**CDD1 (Cytidine deaminase) in Saccharomyces cerevisiae [Q06549]**

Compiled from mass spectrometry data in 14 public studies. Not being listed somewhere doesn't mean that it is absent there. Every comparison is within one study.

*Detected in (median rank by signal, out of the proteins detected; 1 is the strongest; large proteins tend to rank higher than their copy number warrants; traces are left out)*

• cultured cells — rank 2700 of 4200 (12 studies, middle half 2000 to 2900)

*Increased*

• diploid SK1 budding yeast cells | 10 h vs 0 h in sporulation medium | 2.3x (n=3)
• Saccharomyces cerevisiae cells | UPF3 deletion vs wild type | 2.6x (n=4)
• clarified lysate of Saccharomyces cerevisiae BY4742 cells from log-phase culture | desiccated and rehydrated soluble fraction vs total lysate | 1.9x (n=3)